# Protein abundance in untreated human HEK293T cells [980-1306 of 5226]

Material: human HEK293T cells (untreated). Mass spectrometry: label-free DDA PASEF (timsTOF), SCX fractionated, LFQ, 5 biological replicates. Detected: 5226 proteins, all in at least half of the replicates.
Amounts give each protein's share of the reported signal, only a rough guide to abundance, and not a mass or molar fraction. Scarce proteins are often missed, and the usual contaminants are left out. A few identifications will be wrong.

- MRPS16 Small ribosomal subunit protein bS16m; 170 ppm
- RETREG3 Reticulophagy regulator 3; 170 ppm, seen in 4 of 5
- SRSF11 Serine/arginine-rich splicing factor 11; 170 ppm
- SNAP23 Synaptosomal-associated protein 23; 170 ppm
- SEPTIN2 Septin-2; 170 ppm
- TSNAX Translin-associated protein X; 170 ppm
- TMEM43 Transmembrane protein 43; 170 ppm
- CBR1 Carbonyl reductase [NADPH] 1; 170 ppm
- USP32 Ubiquitin carboxyl-terminal hydrolase 32; 170 ppm, seen in 4 of 5
- ABCF1 ATP-binding cassette sub-family F member 1; 170 ppm
- RPL21 Large ribosomal subunit protein eL21; 170 ppm
- MZT2A/MZT2B Mitotic-spindle organizing protein 2A; 170 ppm
- RTN4 Reticulon-4; 170 ppm
- SSR4 Translocon-associated protein subunit delta; 170 ppm
- TP53RK EKC/KEOPS complex subunit TP53RK; 170 ppm
- PRKAR2A cAMP-dependent protein kinase type II-alpha regulatory subunit; 170 ppm
- TXLNG Gamma-taxilin; 170 ppm
- GOLT1B Vesicle transport protein GOT1B; 170 ppm
- HP1BP3 Heterochromatin protein 1-binding protein 3; 170 ppm
- WBP11 WW domain-binding protein 11; 160 ppm
- SRPK1 SRSF protein kinase 1; 160 ppm
- PAFAH1B2 Platelet-activating factor acetylhydrolase IB subunit alpha2; 160 ppm
- PSMC4 26S proteasome regulatory subunit 6B; 160 ppm
- LMNA Prelamin-A/C; 160 ppm
- PSAT1 Phosphoserine aminotransferase; 160 ppm
- GNB1 Guanine nucleotide-binding protein G(I)/G(S)/G(T) subunit beta-1; 160 ppm
- SMAP Small acidic protein; 160 ppm
- PPP1R14B Protein phosphatase 1 regulatory subunit 14B; 160 ppm
- MANF Mesencephalic astrocyte-derived neurotrophic factor; 160 ppm
- DHX16 Pre-mRNA-splicing factor ATP-dependent RNA helicase DHX16; 160 ppm
- ABCD3 ATP-binding cassette sub-family D member 3; 160 ppm
- NSFL1C NSFL1 cofactor p47; 160 ppm
- NKRF NF-kappa-B-repressing factor; 160 ppm
- CLIC4 Chloride intracellular channel protein 4; 160 ppm
- RBM10 RNA-binding protein 10; 160 ppm
- EIF5B Eukaryotic translation initiation factor 5B; 160 ppm
- NOL10 Nucleolar protein 10; 160 ppm
- IARS2 Isoleucine--tRNA ligase, mitochondrial; 160 ppm
- KPNA1 Importin subunit alpha-5; 160 ppm
- CGGBP1 CGG triplet repeat-binding protein 1; 160 ppm
- PRDX5 Peroxiredoxin-5, mitochondrial; 160 ppm
- RCC2 Protein RCC2; 160 ppm
- DUT Deoxyuridine 5'-triphosphate nucleotidohydrolase, mitochondrial; 160 ppm
- CSNK2B Casein kinase II subunit beta; 160 ppm
- COX4I1 Cytochrome c oxidase subunit 4 isoform 1, mitochondrial; 160 ppm
- IPO8 Importin-8; 160 ppm
- VRK1 Serine/threonine-protein kinase VRK1; 160 ppm
- ZNF326 DBIRD complex subunit ZNF326; 160 ppm
- NSUN2 RNA cytosine C(5)-methyltransferase NSUN2; 160 ppm
- RNF5 E3 ubiquitin-protein ligase RNF5; 160 ppm, seen in 3 of 5
- CDS2 Phosphatidate cytidylyltransferase 2; 160 ppm, seen in 4 of 5
- DBNL Drebrin-like protein; 160 ppm
- LMNB2 Lamin-B2; 160 ppm
- GGCT Gamma-glutamylcyclotransferase; 160 ppm
- DSP Desmoplakin; 160 ppm
- PRCC Proline-rich protein PRCC; 160 ppm
- ARF5 ADP-ribosylation factor 5; 160 ppm
- CSNK2A2 Casein kinase II subunit alpha'; 160 ppm
- VBP1 Prefoldin subunit 3; 160 ppm
- PPP1CA Serine/threonine-protein phosphatase PP1-alpha catalytic subunit; 160 ppm
- RPL38 Large ribosomal subunit protein eL38; 160 ppm
- AKR1A1 Aldo-keto reductase family 1 member A1; 160 ppm
- CPSF1 Cleavage and polyadenylation specificity factor subunit 1; 160 ppm
- CDK1 Cyclin-dependent kinase 1; 160 ppm
- PSMD7 26S proteasome non-ATPase regulatory subunit 7; 160 ppm
- NUDT21 Cleavage and polyadenylation specificity factor subunit 5; 160 ppm
- ALKBH4 Alpha-ketoglutarate-dependent dioxygenase alkB homolog 4; 150 ppm, seen in 4 of 5
- MPHOSPH10 U3 small nucleolar ribonucleoprotein protein MPP10; 150 ppm
- SPAG9 C-Jun-amino-terminal kinase-interacting protein 4; 150 ppm
- ACTR2 Actin-related protein 2; 150 ppm
- NUP50 Nuclear pore complex protein Nup50; 150 ppm
- EIF3A Eukaryotic translation initiation factor 3 subunit A; 150 ppm
- RCL1 RNA 3'-terminal phosphate cyclase-like protein; 150 ppm
- TIMMDC1 Complex I assembly factor TIMMDC1, mitochondrial; 150 ppm
- SART1 U4/U6.U5 tri-snRNP-associated protein 1; 150 ppm
- ABCE1 ATP-binding cassette sub-family E member 1; 150 ppm
- GET4 Golgi to ER traffic protein 4 homolog; 150 ppm
- LARP4 La-related protein 4; 150 ppm
- HADH Hydroxyacyl-coenzyme A dehydrogenase, mitochondrial; 150 ppm
- GARS1 Glycine--tRNA ligase; 150 ppm
- CNP 2',3'-cyclic-nucleotide 3'-phosphodiesterase; 150 ppm
- MYL6 Myosin light polypeptide 6; 150 ppm
- IDH1 Isocitrate dehydrogenase [NADP] cytoplasmic; 150 ppm
- UBE2E2 Ubiquitin-conjugating enzyme E2 E2; 150 ppm
- POLR2B DNA-directed RNA polymerase II subunit RPB2; 150 ppm
- MRPS25 Small ribosomal subunit protein mS25; 150 ppm
- KIF23 Kinesin-like protein KIF23; 150 ppm
- AAAS Aladin; 150 ppm
- BAG6 Large proline-rich protein BAG6; 150 ppm
- SCAMP3 Secretory carrier-associated membrane protein 3; 150 ppm
- MDN1 Midasin; 150 ppm
- MACROH2A2 Core histone macro-H2A.2; 150 ppm
- CNN3 Calponin-3; 150 ppm
- LUC7L3 Luc7-like protein 3; 150 ppm
- BCAP31 B-cell receptor-associated protein 31; 150 ppm
- ZMPSTE24 CAAX prenyl protease 1 homolog; 150 ppm
- GNPNAT1 Glucosamine 6-phosphate N-acetyltransferase; 150 ppm
- EXOSC1 Exosome complex component CSL4; 150 ppm
- NSA2 Ribosome biogenesis protein NSA2 homolog; 150 ppm
- TBL3 Transducin beta-like protein 3; 150 ppm
- SMARCC2 SWI/SNF complex subunit SMARCC2; 150 ppm
- ERP44 Endoplasmic reticulum resident protein 44; 150 ppm
- MYL12A/MYL12B/MYL9 Myosin regulatory light chain 12A; 150 ppm
- KPNA3 Importin subunit alpha-4; 150 ppm
- SUMO1 Small ubiquitin-related modifier 1; 150 ppm
- HDAC1 Histone deacetylase 1; 150 ppm
- RBM14 RNA-binding protein 14; 150 ppm
- SNRNP40 U5 small nuclear ribonucleoprotein 40 kDa protein; 150 ppm
- CISD2 CDGSH iron-sulfur domain-containing protein 2; 150 ppm
- RANBP10 Ran-binding protein 10; 150 ppm
- TLN1 Talin-1; 150 ppm
- TMX1 Thioredoxin-related transmembrane protein 1; 150 ppm
- NUP214 Nuclear pore complex protein Nup214; 150 ppm
- DYNLL1 Dynein light chain 1, cytoplasmic; 150 ppm
- WDR48 WD repeat-containing protein 48; 150 ppm
- POLDIP3 Polymerase delta-interacting protein 3; 150 ppm
- AGFG1 Arf-GAP domain and FG repeat-containing protein 1; 150 ppm
- MRPS15 Small ribosomal subunit protein uS15m; 150 ppm
- RRP1 Ribosomal RNA processing protein 1 homolog A; 150 ppm
- GSK3A Glycogen synthase kinase-3 alpha; 150 ppm
- NUP153 Nuclear pore complex protein Nup153; 150 ppm
- CDK4 Cyclin-dependent kinase 4; 150 ppm
- EMC2 ER membrane protein complex subunit 2; 150 ppm
- GRB2 Growth factor receptor-bound protein 2; 150 ppm
- SRRM2 Serine/arginine repetitive matrix protein 2; 150 ppm
- TRMT1L tRNA (guanine(27)-N(2))-dimethyltransferase; 150 ppm
- PGAM5 Serine/threonine-protein phosphatase PGAM5, mitochondrial; 150 ppm
- POLR2H DNA-directed RNA polymerases I, II, and III subunit RPABC3; 150 ppm
- TALDO1 Transaldolase; 150 ppm
- GFM1 Elongation factor G, mitochondrial; 150 ppm
- EXOSC8 Exosome complex component RRP43; 150 ppm
- MSN Moesin; 150 ppm
- EDC4 Enhancer of mRNA-decapping protein 4; 150 ppm
- CHAF1B Chromatin assembly factor 1 subunit B; 150 ppm
- MORF4L2 Mortality factor 4-like protein 2; 150 ppm
- MAEA E3 ubiquitin-protein transferase MAEA; 150 ppm
- LEMD3 Inner nuclear membrane protein Man1; 150 ppm
- FERMT2 Fermitin family homolog 2; 150 ppm
- FANCD2 Fanconi anemia group D2 protein; 150 ppm
- DDX1 ATP-dependent RNA helicase DDX1; 150 ppm
- SEPTIN11 Septin-11; 140 ppm
- CHCHD3 MICOS complex subunit MIC19; 140 ppm
- ROMO1 Reactive oxygen species modulator 1; 140 ppm, seen in 3 of 5
- NDUFB4 NADH dehydrogenase [ubiquinone] 1 beta subcomplex subunit 4; 140 ppm
- HPF1 Histone PARylation factor 1; 140 ppm
- TRIM24 Transcription intermediary factor 1-alpha; 140 ppm
- RRP12 RRP12-like protein; 140 ppm
- EPB41 Protein 4.1; 140 ppm
- AFDN Afadin; 140 ppm
- ALDH7A1 Alpha-aminoadipic semialdehyde dehydrogenase; 140 ppm
- ELAC2 Zinc phosphodiesterase ELAC protein 2; 140 ppm
- SFXN4 Sideroflexin-4; 140 ppm
- SRSF7 Serine/arginine-rich splicing factor 7; 140 ppm
- CLPB Mitochondrial disaggregase; 140 ppm
- PRRC2C Protein PRRC2C; 140 ppm
- RAB1A Ras-related protein Rab-1A; 140 ppm
- PM20D2 Xaa-Arg dipeptidase; 140 ppm
- RPL32 Large ribosomal subunit protein eL32; 140 ppm
- WDR82 WD repeat-containing protein 82; 140 ppm
- ZNF207 BUB3-interacting and GLEBS motif-containing protein ZNF207; 140 ppm
- RAB14 Ras-related protein Rab-14; 140 ppm
- MRPS18A Large ribosomal subunit protein mL66; 140 ppm
- RPA1 Replication protein A 70 kDa DNA-binding subunit; 140 ppm
- FAF2 FAS-associated factor 2; 140 ppm
- GLYR1 Cytokine-like nuclear factor N-PAC; 140 ppm
- PIP5K1A Phosphatidylinositol 4-phosphate 5-kinase type-1 alpha; 140 ppm
- CPNE3 Copine-3; 140 ppm
- GMPS GMP synthase [glutamine-hydrolyzing]; 140 ppm
- ETF1 Eukaryotic peptide chain release factor subunit 1; 140 ppm
- ENSA Alpha-endosulfine; 140 ppm
- MSH6 DNA mismatch repair protein Msh6; 140 ppm
- ZWINT Outer kinetochore KNL1 complex subunit ZWINT; 140 ppm
- NAGK N-acetyl-D-glucosamine kinase; 140 ppm
- TRIP6 Thyroid receptor-interacting protein 6; 140 ppm
- PNP Purine nucleoside phosphorylase; 140 ppm
- DNAJC8 DnaJ homolog subfamily C member 8; 140 ppm
- SCAF8 SR-related and CTD-associated factor 8; 140 ppm
- SDCBP Syntenin-1; 140 ppm
- IDH3A Isocitrate dehydrogenase [NAD] subunit alpha, mitochondrial; 140 ppm
- BRAP BRCA1-associated protein; 140 ppm
- IMPA1 Inositol monophosphatase 1; 140 ppm
- LRRC40 Leucine-rich repeat-containing protein 40; 140 ppm
- LAS1L Ribosomal biogenesis protein LAS1L; 140 ppm
- THOC1 THO complex subunit 1; 140 ppm
- ME2 NAD-dependent malic enzyme, mitochondrial; 140 ppm
- CAT Catalase; 140 ppm
- MEPCE 7SK snRNA methylphosphate capping enzyme; 140 ppm
- ACSL3 Fatty acid CoA ligase Acsl3; 140 ppm
- TMED10 Transmembrane emp24 domain-containing protein 10; 140 ppm
- EIF3J Eukaryotic translation initiation factor 3 subunit J; 140 ppm
- DDX6 Probable ATP-dependent RNA helicase DDX6; 140 ppm
- PDS5B Sister chromatid cohesion protein PDS5 homolog B; 140 ppm
- PUM1 Pumilio homolog 1; 140 ppm
- NELFE Negative elongation factor E; 140 ppm
- P4HA1 Prolyl 4-hydroxylase subunit alpha-1; 140 ppm
- DCTN4 Dynactin subunit 4; 140 ppm
- ZCCHC8 Zinc finger CCHC domain-containing protein 8; 140 ppm
- NDUFS3 NADH dehydrogenase [ubiquinone] iron-sulfur protein 3, mitochondrial; 140 ppm
- USP9X Ubiquitin carboxyl-terminal hydrolase 9X; 140 ppm
- SPEN Msx2-interacting protein; 140 ppm
- PRKCA Protein kinase C alpha type; 140 ppm
- MYDGF Myeloid-derived growth factor; 130 ppm
- PSMD14 26S proteasome non-ATPase regulatory subunit 14; 130 ppm
- PTTG1IP Pituitary tumor-transforming gene 1 protein-interacting protein; 130 ppm
- PMPCA Mitochondrial-processing peptidase subunit alpha; 130 ppm
- FHL1 Four and a half LIM domains protein 1; 130 ppm
- LONP1 Lon protease homolog, mitochondrial; 130 ppm
- GNAI3 Guanine nucleotide-binding protein G(i) subunit alpha-3; 130 ppm
- WDR18 WD repeat-containing protein 18; 130 ppm
- RPA2 Replication protein A 32 kDa subunit; 130 ppm
- RAP1B/RAP1BL Ras-related protein Rap-1b; 130 ppm
- HSPA4L Heat shock 70 kDa protein 4L; 130 ppm
- WDR44 WD repeat-containing protein 44; 130 ppm
- SRP14 Signal recognition particle 14 kDa protein; 130 ppm
- RCC1L RCC1-like G exchanging factor-like protein; 130 ppm
- NPTN Neuroplastin; 130 ppm
- PLEC Plectin; 130 ppm
- CRK Adapter molecule crk; 130 ppm
- NIFK MKI67 FHA domain-interacting nucleolar phosphoprotein; 130 ppm
- EEF1D Elongation factor 1-delta; 130 ppm
- GALNT2 Polypeptide N-acetylgalactosaminyltransferase 2; 130 ppm
- DHCR7 7-dehydrocholesterol reductase; 130 ppm
- PPP5C Serine/threonine-protein phosphatase 5; 130 ppm
- GPRASP2 G-protein coupled receptor-associated sorting protein 2; 130 ppm
- SMARCA4 SWI/SNF-related matrix-associated actin-dependent regulator of chromatin subfamily A member 4; 130 ppm
- USP14 Ubiquitin carboxyl-terminal hydrolase 14; 130 ppm
- UTP25 U3 small nucleolar RNA-associated protein 25 homolog; 130 ppm
- PSMC6 26S proteasome regulatory subunit 10B; 130 ppm
- ZC3H11A Zinc finger CCCH domain-containing protein 11A; 130 ppm
- DDT/DDTL D-dopachrome decarboxylase; 130 ppm
- UBE2K Ubiquitin-conjugating enzyme E2 K; 130 ppm
- HARS1 Histidine--tRNA ligase, cytoplasmic; 130 ppm
- PRPF3 U4/U6 small nuclear ribonucleoprotein Prp3; 130 ppm
- DNAJB11 DnaJ homolog subfamily B member 11; 130 ppm
- EXOSC9 Exosome complex component RRP45; 130 ppm
- ZC3H14 Zinc finger CCCH domain-containing protein 14; 130 ppm
- NUP98 Nuclear pore complex protein Nup98-Nup96; 130 ppm
- CBX5 Chromobox protein homolog 5; 130 ppm
- PHIP PH-interacting protein; 130 ppm
- PRMT3 Protein arginine N-methyltransferase 3; 130 ppm
- PCID2 PCI domain-containing protein 2; 130 ppm
- MRPL11 Large ribosomal subunit protein uL11m; 130 ppm
- POLR2C DNA-directed RNA polymerase II subunit RPB3; 130 ppm
- SP9/SP8 Transcription factor Sp9; 130 ppm, seen in 3 of 5
- EZR Ezrin; 130 ppm
- PIN4 Peptidyl-prolyl cis-trans isomerase NIMA-interacting 4; 130 ppm
- LIG1 DNA ligase 1; 130 ppm
- UTP6 U3 small nucleolar RNA-associated protein 6 homolog; 130 ppm
- ERO1A ERO1-like protein alpha; 130 ppm
- NUMA1 Nuclear mitotic apparatus protein 1; 130 ppm
- GATAD2B Transcriptional repressor p66-beta; 130 ppm
- PPP6R3 Serine/threonine-protein phosphatase 6 regulatory subunit 3; 130 ppm
- IQGAP1 Ras GTPase-activating-like protein IQGAP1; 130 ppm
- CDV3 Protein CDV3 homolog; 130 ppm
- PSMB3 Proteasome subunit beta type-3; 130 ppm
- SUCLG1 Succinate--CoA ligase [ADP/GDP-forming] subunit alpha, mitochondrial; 130 ppm
- NXF1 Nuclear RNA export factor 1; 130 ppm
- TTLL12 Tubulin--tyrosine ligase-like protein 12; 130 ppm
- NOL6 Nucleolar protein 6; 130 ppm
- STT3A Dolichyl-diphosphooligosaccharide--protein glycosyltransferase subunit STT3A; 130 ppm
- NUBP2 Cytosolic Fe-S cluster assembly factor NUBP2; 130 ppm
- PSMA5 Proteasome subunit alpha type-5; 130 ppm
- UGP2 UTP--glucose-1-phosphate uridylyltransferase; 130 ppm
- TLE4 Transducin-like enhancer protein 4; 130 ppm
- PSMD6 26S proteasome non-ATPase regulatory subunit 6; 130 ppm
- UBR4 E3 ubiquitin-protein ligase UBR4; 130 ppm
- IPO4 Importin-4; 130 ppm
- KCTD12 BTB/POZ domain-containing protein KCTD12; 130 ppm
- CD81 CD81 antigen; 130 ppm
- POLG DNA polymerase subunit gamma-1; 130 ppm
- GRSF1 G-rich sequence factor 1; 130 ppm
- SPIN1 Spindlin-1; 130 ppm, seen in 4 of 5
- AKAP1 A-kinase anchor protein 1, mitochondrial; 130 ppm
- U2AF1/U2AF1L4 Splicing factor U2AF 35 kDa subunit; 120 ppm
- XRN2 5'-3' exoribonuclease 2; 120 ppm
- HDAC2 Histone deacetylase 2; 120 ppm
- KPNA6 Importin subunit alpha-7; 120 ppm
- SDHA Succinate dehydrogenase [ubiquinone] flavoprotein subunit, mitochondrial; 120 ppm
- KYAT3 Kynurenine--oxoglutarate transaminase 3; 120 ppm
- UPF1 Regulator of nonsense transcripts 1; 120 ppm
- EEF1B2 Elongation factor 1-beta; 120 ppm
- ARMCX3 Armadillo repeat-containing X-linked protein 3; 120 ppm
- CARS1 Cysteine--tRNA ligase, cytoplasmic; 120 ppm
- PHF6 PHD finger protein 6; 120 ppm
- TLE3 Transducin-like enhancer protein 3; 120 ppm
- NSDHL Sterol-4-alpha-carboxylate 3-dehydrogenase, decarboxylating; 120 ppm
- PLK1 Serine/threonine-protein kinase PLK1; 120 ppm
- OXSR1 Serine/threonine-protein kinase OSR1; 120 ppm
- PRDX2 Peroxiredoxin-2; 120 ppm
- GFER FAD-linked sulfhydryl oxidase ALR; 120 ppm
- WTAP Pre-mRNA-splicing regulator WTAP; 120 ppm
- TP53 Cellular tumor antigen p53; 120 ppm
- PACSIN2 Protein kinase C and casein kinase substrate in neurons protein 2; 120 ppm
- SLC19A1 Reduced folate transporter; 120 ppm
- ALKBH5 RNA demethylase ALKBH5; 120 ppm
- AP2B1 AP-2 complex subunit beta; 120 ppm
- GOLGB1 Golgin subfamily B member 1; 120 ppm
- CHMP5 Charged multivesicular body protein 5; 120 ppm
- GFPT1 Glutamine--fructose-6-phosphate aminotransferase [isomerizing] 1; 120 ppm
- COPG1 Coatomer subunit gamma-1; 120 ppm
- DNAJB6 DnaJ homolog subfamily B member 6; 120 ppm
- OTUB1 Ubiquitin thioesterase OTUB1; 120 ppm
- PHF5A PHD finger-like domain-containing protein 5A; 120 ppm
- DDX27 Probable ATP-dependent RNA helicase DDX27; 120 ppm
- CSNK1A1 Casein kinase I isoform alpha; 120 ppm
- RFC1 Replication factor C subunit 1; 120 ppm
- SPTLC1 Serine palmitoyltransferase 1; 120 ppm
- AIMP2 Aminoacyl tRNA synthase complex-interacting multifunctional protein 2; 120 ppm
- ERLIN1 Erlin-1; 120 ppm
- MSH2 DNA mismatch repair protein Msh2; 120 ppm
- XPOT Exportin-T; 120 ppm
- NCK1 SH2/SH3 adapter protein NCK1; 120 ppm
- PPAT Amidophosphoribosyltransferase; 120 ppm
- SUCLG2 Succinate--CoA ligase [GDP-forming] subunit beta, mitochondrial; 120 ppm
- NRBP1 Nuclear receptor-binding protein; 120 ppm
- MESD LRP chaperone MESD; 120 ppm
- RINT1 RAD50-interacting protein 1; 120 ppm
- PMPCB Mitochondrial-processing peptidase subunit beta; 120 ppm
- IK Protein Red; 120 ppm
- KIFBP KIF-binding protein; 120 ppm
- SRI Sorcin; 120 ppm
- RAB2A Ras-related protein Rab-2A; 120 ppm
- BAZ1A Bromodomain adjacent to zinc finger domain protein 1A; 120 ppm
- DNM2 Dynamin-2; 120 ppm
- MTA2 Metastasis-associated protein MTA2; 120 ppm
- PDE12 2',5'-phosphodiesterase 12; 120 ppm
- SRP54 Signal recognition particle subunit SRP54; 120 ppm